**Mitochondrial thiamine pyrophosphate carrier (Tpc1) in Drosophila melanogaster**

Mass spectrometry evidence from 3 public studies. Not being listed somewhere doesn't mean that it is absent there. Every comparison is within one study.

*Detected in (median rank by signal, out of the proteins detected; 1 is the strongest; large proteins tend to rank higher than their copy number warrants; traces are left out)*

prepupa; rank 4000 of 6900 (1 study)

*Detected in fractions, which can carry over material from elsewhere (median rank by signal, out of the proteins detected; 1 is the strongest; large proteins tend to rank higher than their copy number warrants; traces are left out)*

Kc167 cells, nucleus; rank 860 of 3600 (1 study)

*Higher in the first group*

POLγ exonuclease-deficient mtDNA mutator vs tamas wild-type control [whole third instar Drosophila melanogaster larvae]: 1.9x (n=4)
Lsp2 knockdown vs control [Drosophila melanogaster prepupae]: 2.5x (n=6)